Arabidopsis thaliana Thiosulfate sulfurtransferase 18 (STR18)

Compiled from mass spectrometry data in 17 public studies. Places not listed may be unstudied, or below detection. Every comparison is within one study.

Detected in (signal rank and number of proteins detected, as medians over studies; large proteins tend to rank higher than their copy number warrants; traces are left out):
root	no. 1400 of 6600 (5 studies, 790 to 3400)
seedling	no. 1500 of 5000 (6 studies, 800 to 3000)
seed	no. 2100 of 7800 (1 study)
dry seed	no. 1400 of 2800 (1 study)
whole plant	no. 4000 of 7600 (2 studies, 1400 to 6600)

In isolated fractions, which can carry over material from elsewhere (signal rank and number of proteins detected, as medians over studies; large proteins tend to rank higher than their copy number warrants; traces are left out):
hypocotyl, cytosol	no. 700 of 2900 (1 study)
seed, monosomes	no. 1200 of 6300 (1 study)

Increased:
Arabidopsis thaliana Col-0 plants; carbon starvation vs control with carbon: 1.6-fold (n=4)
Arabidopsis thaliana Col-0 plants; nitrogen starvation vs control with nitrogen: 3.4-fold (n=4)
Arabidopsis thaliana plants; carbon starvation vs control with carbon, in atg5 knockout: 3.8-fold (n=4)
Arabidopsis thaliana plants; nitrogen starvation vs control with nitrogen, in atg5 knockout: 3.4-fold (n=4); this study has 4 more such comparisons

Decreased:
whole seedlings of Arabidopsis thaliana Col-0 grown 3 days in the dark; 48 h white light vs 0 h (etiolated): 2.2-fold (n=3)
whole seedlings of Arabidopsis thaliana Col-0 grown 3 days in the dark; 72 h white light vs 0 h (etiolated): 2.9-fold (n=3)
whole seedlings of Arabidopsis thaliana Col-0 grown 3 days in the dark; 96 h white light vs 0 h (etiolated): 3.9-fold (n=3)